# Lrrc8d, Volume-regulated anion channel subunit LRRC8D in Mus musculus

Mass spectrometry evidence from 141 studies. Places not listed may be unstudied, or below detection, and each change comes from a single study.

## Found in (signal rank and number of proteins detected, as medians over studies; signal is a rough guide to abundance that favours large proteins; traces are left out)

  podocytes; #2000 of 7400 (1 study)
  ML-1 cells; #2100 of 7000 (1 study)
  Paneth cells; #1800 of 4600 (1 study)
  hepatocytes; #2300 of 7100 (2 studies, 1300 to 3300)
  Paneth cells (Mus musculus with Salmonella enterica); #1900 of 4600 (1 study)
  kidney tubules; #2200 of 6100 (2 studies, 2000 to 2400)
  corpus callosum; #2000 of 4500 (1 study)
  lung neutrophils; #2100 of 4200 (1 study)
  cortical astrocytes; #2700 of 6500 (1 study)
  bone marrow monocytes; #2200 of 4100 (1 study)
  liver-recruited macrophages; #2500 of 4600 (1 study)
  cerebral cortex; #3200 of 7800 (2 studies, 2100 to 4300)
  NCU10K cells; #2200 of 3600 (1 study)
  cortical neurons; #3000 of 6000 (3 studies, 2600 to 3800)
  BV-2 cells; #3400 of 7100 (2 studies, 1500 to 5200)
  mixed forebrain culture; #2300 of 3300 (1 study)
  B cells; #3500 of 7500 (1 study)
  pancreatic islets; #3500 of 7200 (4 studies, 1900 to 5600)
  nucleus accumbens; #3000 of 5400 (1 study)
  E0771 cells; #3200 of 6000 (1 study)
  cultured microglia; #3500 of 7000 (1 study)
  primary hepatocytes; #3000 of 4900 (2 studies, 2600 to 3300)
  striatum; #3700 of 7800 (3 studies, 3500 to 4600)
  cerebellum; #3400 of 6300 (2 studies, 2200 to 4500)
  subcutaneous adipose tissue; #4000 of 8700 (1 study)
  lung; #3400 of 6300 (2 studies, 1800 to 5000)
  kidney medullary cells; #2900 of 4200 (1 study)
  MH22a cells; #3500 of 6300 (1 study)
  embryonic fibroblasts; #4100 of 8300 (4 studies, 2600 to 4500)
  brown adipose tissue; #3500 of 6100 (3 studies, 3500 to 4000)
  kidney; #3500 of 5900 (12 studies, middle half 3100 to 3700)
  lung fibroblasts; #3900 of 7100 (1 study)
  hippocampus; #3700 of 6600 (10 studies, middle half 2200 to 4800)
  testis; #4500 of 9600 (2 studies, 3400 to 5600)
  visceral adipose tissue; #4400 of 8700 (1 study)
  retina; #4000 of 7300 (1 study)
  hippocampal neurons; #4200 of 8000 (1 study)
  colon epithelial cells; #3900 of 6800 (3 studies, 2400 to 4200)
  LM3 cells; #3600 of 5800 (1 study)
  brain; #4200 of 7500 (9 studies, middle half 3900 to 4700)
  colon epithelium (Mus musculus with Citrobacter rodentium); #3800 of 6300 (1 study)
  blood myeloid cells; #3700 of 6000 (1 study)
  NIH-3T3 cells; #4000 of 6800 (1 study)
  gonadal white adipocytes; #4300 of 7600 (1 study)
  RAW264.7 cells; #3700 of 5700 (2 studies, 3500 to 4000)
  N9 microglia; #4000 of 6300 (1 study)
  pancreas; #4400 of 7900 (1 study)
  liver; #4100 of 6700 (14 studies, middle half 3400 to 4800)
  MIN6 cells; #4700 of 8300 (1 study)
  IMG microglial cells; #4500 of 7700 (2 studies, 4200 to 4800)
  Th17 cells; #4000 of 6000 (1 study)
  embryonic stem cells; #4200 of 6400 (2 studies, 4000 to 4500)
  thalamus; #5100 of 8800 (1 study)
  dorsal root ganglion; #4900 of 7900 (3 studies, 2000 to 5500)
  primary neurons; #5400 of 9200 (1 study)
  bone marrow-derived macrophages; #5100 of 7800 (3 studies, 2600 to 5200)
  spinal cord macrophages; #5500 of 8400 (1 study)
  glomeruli; #6500 of 9700 (1 study)

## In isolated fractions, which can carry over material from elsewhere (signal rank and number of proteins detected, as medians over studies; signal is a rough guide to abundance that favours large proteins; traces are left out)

  primary hepatocytes, insoluble fraction; #240 of 2200 (1 study)
  M1 myeloid leukemia cells, cell surface; #170 of 800 (1 study)
  bone marrow-derived dendritic cells, phagosomes; #380 of 2300 (1 study)
  intestine, integral membranes; #580 of 1900 (1 study)

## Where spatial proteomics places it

  plasma membrane; cortical neurons, primary neurons

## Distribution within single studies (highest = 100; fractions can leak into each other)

  cultured microglia 100, BV-2 cells 33, microglia 4
  kidney 100, brain 61, liver 48
  fractions of 4T1 cells: 2800 g pellet 100, blebbisomes 98, large extracellular vesicles 45, motile vesicles 24, down to small extracellular vesicles 17

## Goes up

  obese vs lean mice, ultracentrifugation-isolated AdEVs [adipocyte-derived extracellular vesicles from epididymal white adipose tissue of male C57BL/6J mice, isolated by ultracentrifugation]: 1.8-fold (n=4)
  activated vs naive [primary B cells from mouse lymph nodes]: quantified only in Activated control (n=3)
  anti-IgM (40 h) vs naive [B cells purified from lymph nodes of adult C57BL/6 mice]: quantified only in IgM (n=3)
  anti-IgM + anti-CD40 (40 h) vs naive [B cells purified from lymph nodes of adult C57BL/6 mice]: quantified only in IgM + CD40 (n=3)
  anti-IgM + anti-CD40 + IL-4 (40 h) vs naive [B cells purified from lymph nodes of adult C57BL/6 mice]: quantified only in IgM + CD40 + IL-4 (n=3)
  anti-IgM + IL-4 (40 h) vs naive [B cells purified from lymph nodes of adult C57BL/6 mice]: quantified only in IgM + IL-4 (n=3)
  CD3/CD28 activation for 48 h vs non-stimulated, empty vector [primary CD4+ T cells from mice transduced with an empty vector]: 1.8-fold (n=4)
  wild-type C. rodentium-attached cells (6 dpi) vs uninfected [EpCAM+ colonic epithelial cells sorted from distal colon of C57BL/6 mice]: 1.5-fold (n=3)
  CRM12 C. rodentium-attached cells (6 dpi) vs uninfected [EpCAM+ colonic epithelial cells sorted from distal colon of C57BL/6 mice]: 1.5-fold (n=3)
  Ctu1 knockout vs control, both with 50 nM rapamycin [mouse EPP2 pancreatic cancer cells with doxycycline-induced Cas9]: 1.7-fold (n=5)
  Elp3 knockout vs control, both with 50 nM rapamycin [mouse EPP2 pancreatic cancer cells with doxycycline-induced Cas9]: 1.8-fold (n=5)
  Lrrc58 siRNA B vs scramble siRNA [primary hepatocytes isolated from mouse liver, cultured]: 1.3-fold (n=5)
  day 4 neutrophils vs day 0 progenitors, control cells [neutrophils differentiated from mouse Hoxb8 cells for 4 days vs mouse Hoxb8 cell-derived progenitors, before differentiation]: 2-fold (n=3)
  LPS (24 h) vs untreated, in wild type cells [immortalized adult-derived mouse microglial (IMG) cells]: 2.3-fold (n=3)
  LPS (24 h) vs untreated, in Kdm5b knockout cells [immortalized adult-derived mouse microglial (IMG) cells]: 2.3-fold (n=3)
  LPS (6 h) vs untreated [immortalised bone marrow-derived macrophages (iBMDM) from mice, control sgRNA]: 2.6-fold (n=4)
  LPS (12 h) vs untreated [immortalised bone marrow-derived macrophages (iBMDM) from mice, control sgRNA]: 3-fold (n=4)
  LPS (6 h) vs untreated [immortalized mouse macrophages (wild type)]: 5.1-fold (n=3)
  LPS (24 h) vs untreated [immortalized mouse macrophages (wild type)]: 5.9-fold (n=3)
  LPS (24 h) vs untreated, in MARCKS knockout cells [immortalized mouse macrophages with CRISPR MARCKS knockout]: 4.2-fold (n=3)
  wild-type Citrobacter rodentium infection vs uninfected [intestinal epithelial cells isolated from the colon of mice]: 1.3-fold (n=2)
  4 weeks vs 1 week of age [kidney of C57BL/6J mice]: 3.4-fold (n=10)
  Slc6a6 (TauT) knockout vs wild type [Lin-negative leukemia stem cells sorted from spleens of leukemic mice]: 1.7-fold (n=5)
  CCl4 vs olive oil control [liver of male C57BL/6 mice]: 1.4-fold (n=3)
  CpG vs mock [MutuDC dendritic cell line from mouse]: 1.6-fold (n=3)
  beta-cell Atg7 knockout vs littermate control [islets of Langerhans from young adult mice]: 1.4-fold (n=3)
  LPS vs untreated, in ROSA control knockout cells [RAW264.7-Dox-Cas9 mouse macrophage cells with Cas9 induced by doxycycline]: 1.7-fold (n=3)
  early diplotene vs late pachytene spermatocytes [sorted male germ cells from mouse testis]: 1.9-fold (n=3)
  cold (5 °C) vs thermoneutral (30 °C), 3 weeks [subcutaneous white adipose tissue of male C57BL/6J mice]: 1.5-fold (n=5)
  pathogenic Th2 (TSLP + anti-GITR) vs classical Th2 polarisation, in HDAC1 knockout cells [in vitro polarised CD4+ T cells from spleen and lymph nodes of mice]: 1.3-fold (n=4)

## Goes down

  TLR9 ligand added vs none, in Rock1 knockout B cells stimulated with anti-IgM and anti-CD40 [splenic CD23+ B cells from mice, purified and stimulated in vitro]: 1.3-fold (n=4)
  day 3 vs day 0 of reprogramming, CYLD-deficient [mouse embryonic fibroblasts and early iPSC colonies during reprogramming with Yamanaka factors]: 1.5-fold (n=3)
  treated vs untreated [ileum of mice]: 2.7-fold (n=8)
  NPLC0393 vs no NPLC0393, both with CCl4 [liver of male C57BL/6 mice]: 1.5-fold (n=3)
  liver-specific Lonp1 knockout vs wild type [liver of mice]: 1.5-fold (n=3)
  Ndufs4 knockout vs non-targeting control [allograft tumors of mouse melanoma cells grown in C57BL/6 mice]: 1.3-fold (n=4)

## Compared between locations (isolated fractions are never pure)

  MoVes vs small EVs [extracellular vesicles from mouse 4T1 breast cancer cells]: 1.5-fold higher (n=3)
  MoVes vs large EVs [extracellular vesicles from mouse 4T1 breast cancer cells]: 1.9-fold lower (n=3)
  kidney vs brain [Mus musculus]: 1.6-fold higher (n=2)
  kidney vs liver, ZT10 [Mus musculus nuclear extract]: 2.7-fold higher (n=3)
  TIS vs parental cell lysate [Mus musculus T-cell blasts]: quantified only in CD4 TIS (n=3)

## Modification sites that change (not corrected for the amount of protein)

  S121 O-GalNAc glycosylation (Q8BGR2): Galnt3 knockout vs wild type [submandibular gland of six-month-old female mice]: 4.6-fold lower (n=2)
  S121 O-GalNAc glycosylation (Q8BGR2): Galnt3 knockout vs wild type [submandibular gland of six-month-old male mice]: 1.7-fold lower (n=2)
  S247 phosphorylation (Q8BGR2): BCNU and auranofin (2 h) vs untreated, both stimulated with insulin [3T3-L1 adipocytes differentiated in culture from fibroblasts]: 1.8-fold higher (n=4)
  S247 phosphorylation (Q8BGR2): chronic insulin vs untreated, both insulin-stimulated [mouse 3T3-L1 adipocytes differentiated in culture]: 2.2-fold lower (n=4)
  S247 phosphorylation (Q8BGR2): TNF vs untreated, both insulin-stimulated [mouse 3T3-L1 adipocytes differentiated in culture]: 1.7-fold lower (n=4)
  S251 phosphorylation (Q8BGR2): insulin (100 nM, 10 min) vs no insulin, in control cells [mouse 3T3-L1 adipocytes differentiated in culture]: 39-fold higher (n=6)
  S251 phosphorylation (Q8BGR2): insulin (100 nM, 10 min) vs no insulin, in TNF-treated cells [mouse 3T3-L1 adipocytes differentiated in culture]: 26-fold higher (n=4)
  T103 O-GalNAc glycosylation (Q8BGR2): Galnt3 knockout vs wild type [submandibular gland of six-month-old female mice]: 2.3-fold lower (n=2)
  T103 O-GalNAc glycosylation (Q8BGR2): Galnt3 knockout vs wild type [submandibular gland of six-month-old male mice]: 2.5-fold lower (n=2)